Gallus gallus SNX30 (Sorting nexin-30)

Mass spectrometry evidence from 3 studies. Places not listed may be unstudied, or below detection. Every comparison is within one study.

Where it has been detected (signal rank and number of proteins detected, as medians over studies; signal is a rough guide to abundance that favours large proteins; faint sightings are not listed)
- brain  #2400 of 6300 (1 study)
- midbrain  #3200 of 5800 (1 study)
- chondrogenic micromass culture  #3900 of 5900 (1 study)